Drosophila melanogaster CG7997 – CG7997, isoform A [Q7K127]

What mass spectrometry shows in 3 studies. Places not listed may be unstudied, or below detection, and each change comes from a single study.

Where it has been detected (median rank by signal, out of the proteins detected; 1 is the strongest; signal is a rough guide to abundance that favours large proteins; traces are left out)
- head | no. 1100 of 5300 (1 study)
- whole body | no. 1600 of 3100 (1 study)

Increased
- Fl(2)d knockdown vs lacZ control knockdown [Drosophila S2R+ cells]: 1.8-fold (n=4)